Homo sapiens THEM4 – Acyl-coenzyme A thioesterase THEM4

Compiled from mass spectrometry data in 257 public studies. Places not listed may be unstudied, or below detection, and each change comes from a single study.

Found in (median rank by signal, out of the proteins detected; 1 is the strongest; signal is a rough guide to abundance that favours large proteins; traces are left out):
• soleus muscle [rank 550 of 5800 (1 study)]
• CD4+CCR6+ T cells [rank 930 of 5000 (1 study)]
• WM239A cells [rank 1600 of 7200 (1 study)]
• NCI-H929 cells [rank 1800 of 8500 (1 study)]
• memory T cells [rank 1600 of 5500 (1 study)]
• occipital artery [rank 1600 of 4200 (1 study)]
• naive T cells [rank 1900 of 5400 (1 study)]
• AMO-1 cells [rank 2000 of 5300 (1 study)]
• LNCaP cells [rank 2300 of 6400 (4 studies, 1800 to 3000)]
• IMR-90 cells [rank 2500 of 7500 (1 study)]
• skeletal muscle [rank 1800 of 3600 (2 studies, 1100 to 2400)]
• SK-MEL-28 cells [rank 3100 of 11000 (1 study)]
• JJN-3 cells [rank 2800 of 8400 (1 study)]
• sperm [rank 2200 of 5000 (3 studies, 1500 to 3400)]
• A375 cells [rank 2400 of 6000 (12 studies, middle half 2100 to 2800)]
• MelJuSo cells [rank 2300 of 5000 (2 studies, 2200 to 2400)]
• H460 cells [rank 2600 of 6500 (1 study)]
• left ventricle [rank 2600 of 6200 (3 studies, 1700 to 3800)]
• Flp-In T-REx 293 cells [rank 3000 of 8300 (1 study)]
• myocardium [rank 2600 of 6000 (1 study)]
• prostate tumor orthograft (Homo sapiens with Mus musculus) [rank 1900 of 3000 (1 study)]
• mammary xenograft tumor (Homo sapiens with Mus musculus) [rank 3200 of 8100 (1 study)]
• T47D cells [rank 2700 of 5600 (1 study)]
• lymphoma cell lines [rank 3400 of 9100 (1 study)]
• BT40 cells [rank 2500 of 4600 (1 study)]
• bone marrow plasma cells [rank 2600 of 4900 (2 studies, 1800 to 3400)]
• N/TERT-1 keratinocytes [rank 3000 of 6900 (1 study)]
• OMM2.5 cells [rank 2200 of 3400 (1 study)]
• urothelial tumor cells [rank 2300 of 3700 (1 study)]
• SNU-C5 cells (Homo sapiens with Escherichia coli) [rank 3600 of 9100 (1 study)]
• hepatocytes [rank 2500 of 4500 (1 study)]
• heart left ventricle [rank 3200 of 6800 (2 studies, 3100 to 3200)]
• PSN1 cells [rank 3600 of 8900 (1 study)]
• skin tumor [rank 3100 of 6500 (1 study)]
• OMM2.3 cells [rank 2200 of 3300 (1 study)]
• HEK293T cells [rank 3400 of 7800 (9 studies, middle half 2400 to 4500)]
• SNU-C5 cells [rank 3500 of 8000 (1 study)]
• RC-K8 cells [rank 3500 of 7800 (1 study)]
• Huh7 cells (Homo sapiens with MERS coronavirus) [rank 3300 of 6900 (1 study)]
• blood platelets [rank 2600 of 4100 (1 study)]
• patient-derived tumoroids [rank 3300 of 6600 (1 study)]
• prostate cancer cells [rank 4000 of 9600 (1 study)]
• NCI-H660 cells [rank 3900 of 9500 (1 study)]
• K562 cells [rank 3400 of 7000 (14 studies, middle half 3000 to 4300)]
• diffuse intrinsic pontine glioma cells [rank 2500 of 3800 (1 study)]
• A375R cells [rank 3100 of 5600 (1 study)]
• DAOY cells [rank 3500 of 7000 (1 study)]
• AsPC-1 cells [rank 2600 of 4000 (1 study)]
• CD4+ T cells [rank 3700 of 7700 (2 studies, 3200 to 4200)]
• HEL cells [rank 3100 of 5500 (1 study)]
• SW480 cells [rank 3700 of 7900 (3 studies, 1900 to 5800)]
• cancer cell lines [rank 3400 of 6600 (1 study)]
• temporal artery [rank 2800 of 4200 (1 study)]
• Huh7 cells (Homo sapiens with Severe acute respiratory syndrome coronavirus 2) [rank 3700 of 7600 (1 study)]
• SK-MEL-2 cells [rank 3500 of 6600 (1 study)]
• MEG-01 cells [rank 3800 of 7300 (2 studies, 3300 to 4300)]
• KYSE-270 cells [rank 4100 of 8300 (1 study)]
• Hep3B2.1-7 cells [rank 3600 of 6600 (1 study)]
• germinal vesicle oocytes [rank 3500 of 6000 (1 study)]
• AML cells [rank 3500 of 6000 (3 studies, 3200 to 4000)]
• KM12C cells [rank 3700 of 6800 (1 study)]
• MM.1S cells [rank 3800 of 6900 (4 studies, 3600 to 4200)]
• HCT116 cells [rank 4200 of 8300 (7 studies, 3700 to 6200)]
• iPSC-derived neurons [rank 4100 of 8200 (2 studies, 3600 to 4600)]
• NT2-D1 cells [rank 3200 of 4800 (1 study)]
• kidney tubulointerstitium [rank 3800 of 6800 (1 study)]
• MIA PaCa-2 cells [rank 4100 of 7700 (2 studies, 4000 to 4100)]
• PC-3 cells [rank 4400 of 9000 (1 study)]
• AGS cells [rank 3700 of 6500 (2 studies, 3500 to 3900)]
• T-REx-293 cells [rank 4400 of 8900 (1 study)]
• GP2d cells [rank 3800 of 6700 (1 study)]
• T cells [rank 3400 of 5400 (1 study)]
• LNCaP AI cells [rank 3800 of 6700 (1 study)]
• 22Rv1 cells [rank 3600 of 6000 (2 studies, 3500 to 3700)]
• HMy2.C1R cells [rank 4200 of 7700 (1 study)]
• MDA-MB-468 cells [rank 4900 of 11000 (1 study)]
• HEK293 Flp-In cells [rank 4400 of 8400 (1 study)]
• HFFF-TERT fibroblasts (Homo sapiens with Human betaherpesvirus 5) [rank 4200 of 7800 (1 study)]
• KM12L4a cells [rank 3600 of 5600 (1 study)]
• A549 cells [rank 4300 of 7900 (7 studies, 2400 to 6000)]
• liver [rank 4200 of 7500 (2 studies, 3900 to 4400)]
• SW620 cells [rank 4000 of 6800 (3 studies, 3700 to 4400)]
• cultured breast cell line [rank 4000 of 6900 (1 study)]
• white matter [rank 4000 of 6900 (1 study)]
• PANC-1 cells [rank 4300 of 7800 (3 studies, 2700 to 5000)]
• K029A cells [rank 4000 of 6600 (1 study)]
• MCF10A cells [rank 4100 of 7200 (5 studies, 3100 to 5100)]
• A549-hACE2 cells (Homo sapiens with Severe acute respiratory syndrome coronavirus 2) [rank 4000 of 6700 (1 study)]
• Huh7 cells [rank 4400 of 7900 (6 studies, 2500 to 6300)]
• colorectal cancer organoids [rank 4000 of 6400 (1 study)]
• kidney [rank 4000 of 6400 (1 study)]
• Huh7 cells (Homo sapiens with SARS coronavirus) [rank 4000 of 6500 (1 study)]
• A549-hACE2 cells [rank 4100 of 6700 (1 study)]
• MCF7 and T47D cells [rank 4300 of 7400 (1 study)]
• HaCaT cells (Homo sapiens with Human alphaherpesvirus 1) [rank 3800 of 5800 (1 study)]
• RKO cells [rank 4200 of 7000 (3 studies, 2800 to 4500)]
• A549-ACE2 cells (Homo sapiens with Severe acute respiratory syndrome coronavirus 2) [rank 4000 of 6300 (1 study)]
• proximal tubular epithelial cells [rank 4000 of 6400 (1 study)]
• HFFF-TERT fibroblasts (Homo sapiens with human cytomegalovirus) [rank 4300 of 7300 (1 study)]
• SUM159PT cells [rank 4200 of 6800 (2 studies, 4100 to 4300)]
• U937 cells [rank 4100 of 6400 (3 studies, 2800 to 4500)]
• VL-17A cells [rank 4000 of 6100 (1 study)]
• Flp-In 293 cells [rank 4500 of 7700 (1 study)]
• endothelial colony forming cells [rank 4700 of 8300 (1 study)]
• A549-ACE2 cells [rank 4100 of 6300 (1 study)]
• HPAC cells [rank 4100 of 6100 (1 study)]
• HUVEC [rank 4000 of 6000 (1 study)]
• A549 cells (Homo sapiens with Human adenovirus C serotype 5) [rank 3900 of 5600 (1 study)]
• mobilized peripheral blood CD34+ cells [rank 4800 of 8300 (1 study)]
• iPSC-derived macrophages [rank 5000 of 9100 (1 study)]
• U1 cells (Homo sapiens with Human immunodeficiency virus 1) [rank 4200 of 6400 (1 study)]
• 293T cells [rank 4600 of 7600 (1 study)]
• MDA-MB-231 cells [rank 5100 of 9500 (2 studies, 4500 to 5800)]
• intestinal organoid monolayers (Homo sapiens with microbial community) [rank 4200 of 6300 (1 study)]
• KM12SM cells [rank 4400 of 6700 (1 study)]
• peripheral blood mononuclear cells [rank 4400 of 6600 (1 study)]
• 293T cells (Homo sapiens with Severe acute respiratory syndrome coronavirus 2) [rank 4700 of 7600 (1 study)]
• SW1463 cells [rank 5000 of 8600 (1 study)]
• iPSC-derived endothelial cells [rank 4400 of 6700 (1 study)]
• cultured cancer cells [rank 4900 of 8300 (1 study)]
• HT-29 cells [rank 5200 of 9100 (3 studies, 4600 to 6000)]
• U2OS cells [rank 5000 of 8300 (2 studies, 4000 to 6000)]
• NCI-H2030 cells [rank 4300 of 6200 (1 study)]
• H1299 cells [rank 4800 of 7500 (2 studies, 4300 to 5300)]
• HEK293 cells [rank 5100 of 8500 (10 studies, middle half 4000 to 5300)]
• brain endothelial cells [rank 5100 of 8500 (1 study)]
• LS180 cells [rank 5800 of 11000 (1 study)]
• prefrontal cortex [rank 5200 of 8500 (1 study)]
• SNU-423 cells [rank 4500 of 6600 (1 study)]
• OVCAR-3 cells [rank 5200 of 8700 (2 studies, 4700 to 5700)]
• A-498 cells [rank 4800 of 7400 (1 study)]
• HepG2 cells [rank 5200 of 8200 (6 studies, 4000 to 5600)]
• MEL202 R625G-DEG cells [rank 5100 of 7900 (1 study)]
• gastric cancer cell lines [rank 5000 of 7500 (1 study)]
• A549 cells (Homo sapiens with Influenza A virus) [rank 5400 of 8800 (2 studies, 5300 to 5500)]
• leukemic stem/progenitor cells [rank 5200 of 7800 (1 study)]
• SH-SY5Y cells [rank 5700 of 9400 (1 study)]
• LP-1 cells [rank 5300 of 8100 (1 study)]
• MCF7 cells [rank 5400 of 8400 (2 studies, 5300 to 5400)]
• MV4-11 cells [rank 5300 of 8100 (2 studies, 4500 to 6100)]
• HAP1 cells [rank 5500 of 8600 (3 studies, 5300 to 6000)]
• THP-1 macrophages (Homo sapiens with Vaccinia virus) [rank 5000 of 7200 (1 study)]
• MD55A3 cells [rank 5200 of 7700 (1 study)]
• HT-1080 cells [rank 5500 of 8200 (1 study)]
• OCI-Ly1 cells [rank 5400 of 7900 (1 study)]
• BLM cells [rank 5400 of 7700 (1 study)]
• HaCaT cells [rank 5600 of 8400 (3 studies, 3800 to 6100)]
• kidney endothelial cells [rank 5700 of 8500 (1 study)]
• blood outgrowth endothelial cells [rank 5800 of 8300 (1 study)]
• aortic endothelial cells [rank 5900 of 8600 (1 study)]
• iPSC-derived dopaminergic neurons [rank 6100 of 8800 (1 study)]
• lung [rank 6500 of 9800 (2 studies, 5800 to 7300)]
• colorectal tumor [rank 6800 of 10000 (1 study)]
• 1321N1 cells [rank 7500 of 11000 (1 study)]

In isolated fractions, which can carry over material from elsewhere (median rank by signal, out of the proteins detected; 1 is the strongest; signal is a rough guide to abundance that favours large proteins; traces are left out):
• K562 cells, mitochondria soluble fraction [rank 600 of 2200 (1 study)]
• HEK293T cells, mitochondria [rank 820 of 2800 (1 study)]

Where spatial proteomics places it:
• mitochondrion [U2OS cells, NCI-H1975 cells, NCI-H2009 cells, NCI-H727 cells, Flp-In 293 cells, MRC-5 cells, liver, HEK293 cells, iNeurons, A549 cells]
• mitochondrial matrix [HEK293 cells, HCC827 cells, MCF7 cells, NCI-H322 cells, U251 cells]

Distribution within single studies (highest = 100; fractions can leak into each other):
• skin cancer cell lines 100, biliary tract cancer cell lines 63, prostate cancer cell lines 61, haematopoietic and lymphoid cancer cell lines 43, down to bone cancer cell lines 9
• HCC1569 cells 100, HCC1954 cells 71, SK-BR-3 cells 64, HCC70 cells 62, down to HCC1187 cells 30
• HCC1143 cells 100, T47D cells 97, HCC1419 cells 63, MDA-MB-157 cells 62, down to BT-20 cells 32
• HCC1599 cells 100, HCC2157 cells 41, MDA-MB-231 cells 30, MDA-MB-468 cells 28, down to MDA-MB-453 cells 14
• A375 cells 100, SH-4 cells 98, SK-MEL-3 cells 92, SK-MEL-1 cells 54, down to RPMI-7951 cells 33
• COG-LL-356h cells 100, CCRF-SB cells 87, MN-60 cells 85, Kasumi-2 cells 20, down to BE-13 cells 4
• KYSE-270 cells 100, SU.86.86 cells 17, TT cells 14
• HuH-1 cells 100, SNU-182 cells 73, HuH-6 cells 30, Huh7 cells 27, down to SNU-387 cells 8
• K562 cells 100, SK-MEL-2 cells 99, NCI-H2030 cells 64, MCF7 cells 39, down to LPS141 cells 7
• HuH-1 cells 100, SNU-182 cells 72, Huh-6 cells 30, Huh7 cells 27, down to SNU-387 cells 8
• K562 cells 100, MOLM-16 cells 60, NOMO-1 cells 30

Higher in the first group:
• triple-negative breast tumor vs matched adjacent non-tumor tissue, in surgically resected breast tissue from patients with triple-negative breast cancer: 2.2x (n=9)
• covalent PIN1 inhibitor CL41 vs DMSO, in cultured human cells: 1.4x (n=2)
• rosiglitazone vs solvent control, in adipocytes differentiated in culture from stromal vascular fraction cells of human subcutaneous adipose tissue: 5x (n=7)
• 5 µM FRB56 vs untreated, in patient-derived GNS166 glioma stem cells cultured as adherent neural stem cell cultures: 1.6x (n=4)
• L444P GCase overexpression vs empty vector, in human Flp-In T-REx HEK293 cells inducibly expressing V5-FLAG-tagged GCase or empty vector: 1.3x (n=2)
• ATP5F1B knockout vs wild type, in human HEK293 cells: 1.5x (n=3)
• HBO1 overexpression vs empty vector, in human HEK293T cells: quantified only in HBO1 overexpression (n=3)
• venetoclax-azacitidine resistant subline vs parental, in human HL-60 acute myeloid leukemia cells: 5.3x (n=4)
• narciclasine (24 h) vs DMSO, in human HMC3 microglial cells: 2.2x (n=3)
• PHD2 and GSTP1 double knockout vs control, in human HT29 colorectal cancer cells: 1.5x (n=3)
• MERS-CoV infection (24 h) vs mock, in human Huh7 hepatoma cells: 1.3x (n=3)
• Inflachromene (5 days) vs untreated, in proliferative early-passage human IMR90 lung fibroblasts: 2.2x (n=3)
• day 2 vs day 0 of neuronal differentiation, in H9 human embryonic stem cells differentiating into induced neurons by NGN2 induction: 1.6x (n=2)
• day 4 vs day 0 of neuronal differentiation, in H9 human embryonic stem cells differentiating into induced neurons by NGN2 induction: 1.7x (n=2)
• day 6 vs day 0 of neuronal differentiation, in H9 human embryonic stem cells differentiating into induced neurons by NGN2 induction: 2.1x (n=2)
• day 8 vs day 0 of neuronal differentiation, in H9 human embryonic stem cells differentiating into induced neurons by NGN2 induction: 2.6x (n=2); this study has 2 more such comparisons
• day 14 of neuronal induction vs undifferentiated iPSCs, in human iPSC-derived cells carrying doxycycline-inducible NGN2, cultured feeder-free: 1.6x (n=3)
• day 3 of neuronal differentiation vs undifferentiated iPSCs, in human KOLF2.1J iPSCs differentiated into neurons in culture: 2.3x (n=5)
• day 7 of neuronal differentiation vs undifferentiated iPSCs, in human KOLF2.1J iPSCs differentiated into neurons in culture: 2.7x (n=5)
• day 10 of neuronal differentiation vs undifferentiated iPSCs, in human KOLF2.1J iPSCs differentiated into neurons in culture: 4.1x (n=5)
• day 14 of neuronal differentiation vs undifferentiated iPSCs, in human KOLF2.1J iPSCs differentiated into neurons in culture: 3.9x (n=5); this study has 2 more such comparisons
• chronic BRAF-inhibitor resistant vs parental, both DMSO-treated, in human K029A melanoma cells: 2.2x (n=3)
• hepatocellular carcinoma tumor vs adjacent non-tumor tissue, in liver tissue from patients with hepatocellular carcinoma: 2x (n=124)
• lymphocyte-rich hepatocellular carcinoma vs adjacent normal tissue, in formalin-fixed paraffin-embedded liver tissue from patients with hepatocellular carcinoma: 1.8x (n=13)
• LNCaP prostate cancer cells vs benign RWPE-1 cells, both in MEM, in human LNCaP prostate cancer cells vs human RWPE-1 benign prostate epithelial cells: 2.2x (n=3)
• compound T (48 h) vs DMSO, in human LNCaP cells: 1.5x (n=3)
• STARD7 shRNA knockdown vs control shRNA, in human MCF7 breast cancer cells: 1.9x (n=3)
• tamoxifen-resistant (TAMR) vs parental, both serum-starved and unstimulated, in human MCF7 breast cancer cells: 2.2x (n=3)
• doxycycline-induced CTTN knockdown vs uninduced, in Mel-167 circulating melanoma tumor cell line with doxycycline-inducible CTTN shRNA: 1.6x (n=3)
• hydroxychloroquine vs water control, in human MIA PaCa-2 pancreatic cancer cells: quantified only in HCQ (n=3)
• E14 (1 µM, 18 h) vs DMSO, in human MM.1S multiple myeloma cells: 1.8x (n=4)
• 100 nM crenolanib vs DMSO control, in human MOLM-14 acute myeloid leukemia cells: 1.5x (n=3)
• DOT1L inhibitor plus EZH2 inhibitor vs DMSO, in human OCI-Ly18 diffuse large B cell lymphoma cells: 1.7x (n=4)
• day 59 duct-like organoids vs day 13 pancreatic progenitors, in pancreatic cells differentiated in vitro from human embryonic stem cell line HUES8: 2.5x (n=3)
• retinoic acid in 10% FBS for 6 days vs undifferentiated, in human SH-SY5Y neuroblastoma cells: 3.1x (n=3)
• retinoic acid in 3% FBS for 6 days vs undifferentiated, in human SH-SY5Y neuroblastoma cells: 2.3x (n=3)
• MVA infection (12 h) vs mock-infected (12 h), in PMA-differentiated human THP-1 macrophages: 1.7x (n=2)
• MVA infection with cytosine arabinoside (12 h) vs mock-infected (12 h), in PMA-differentiated human THP-1 macrophages: 1.6x (n=2)
• PMA-differentiated M0 macrophages vs undifferentiated THP-1 monocytes, in PMA-differentiated human THP-1 macrophages vs human THP-1 cells: 3.4x (n=3)
• DON plus prostratin vs untreated, in human U1 promonocytic cells latently infected with HIV-1: 1.3x (n=3)
• temozolomide for 6 days vs untreated, in human U251 glioblastoma cells under continuous temozolomide treatment: 2.2x (n=5)
• temozolomide for 10 days vs untreated, in human U251 glioblastoma cells under continuous temozolomide treatment: 1.9x (n=5)
• 32 °C vs 37 °C in CPSF6 knockdown cells, in human U-2 OS osteosarcoma cells: 1.6x (n=4)
• DON vs untreated, in human U937 promonocytic cells: 1.3x (n=3)
• DON plus prostratin vs untreated, in human U937 promonocytic cells: 1.4x (n=3)

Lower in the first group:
• STBD1 siRNA knockdown vs control siRNA, in human clear cell renal cell carcinoma (ccRCC) cell line cells: 1.7x (n=3)
• indisulam (24 h) vs DMSO, in human HCT116 cells: 2.2x (n=6)
• GTPBP8 knockout vs wild type, in mitochondria isolated from human HEK293 cells: 3.3x (n=3)
• chronic heat stress 39 °C for 4 days vs 37 °C, wild type, in human HEK293T cells: 1.6x (n=3)
• FOXRED1 knockout vs wild type, in human HEK293T cells: 2.6x (n=3)
• hydrogen peroxide (2 h, lysed 24 h later) vs untreated, in proliferative early-passage human IMR90 lung fibroblasts: 1.5x (n=3)
• RNF19B activation vs non-targeting control, both after CTL019 CAR-T cells, in human JeKo-1 mantle cell lymphoma cells with CRISPR activation: 1.6x (n=3)
• large cell carcinoma vs adenocarcinoma, in early-stage non-small cell lung cancer tumours: 1.4x (n=22)
• large cell neuroendocrine carcinoma vs adenocarcinoma, in early-stage non-small cell lung cancer tumours: 1.4x (n=10)
• PC3 prostate cancer cells vs benign RWPE-1 cells, both in MEM, in human PC3 prostate cancer cells vs human RWPE-1 benign prostate epithelial cells: 1.5x (n=3)
• JNJ-64619178 plus indisulam (96 h) vs DMSO, in human PSN1 pancreatic cancer cells: 1.6x (n=8)
• FT671 vs DMSO, undifferentiated, in human SH-SY5Y neuroblastoma cells: 1.6x (n=3)

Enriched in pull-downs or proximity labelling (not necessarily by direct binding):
• StcE E447D pull-down vs unenriched lysate, in StcE E447D mucin pull-downs from human K562 leukemia cell lysate vs human K562 leukemia cell lysate: 1700x (n=3)
• StcE E447D pull-down vs unenriched lysate, in StcE E447D mucin pull-downs from human OVCAR-3 ovarian cancer cell lysate vs human OVCAR-3 ovarian cancer cell lysate: 1300x (n=3)
• StcE E447D pull-down vs unenriched lysate, in StcE E447D mucin pull-downs from human SK-BR-3 breast cancer cell lysate vs human SK-BR-3 breast cancer cell lysate: 140x (n=3)

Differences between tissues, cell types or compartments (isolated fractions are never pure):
• membrane/organelle fraction vs cytosol, resting cells, in Homo sapiens CD4+ T cells: 4.7x higher (n=3)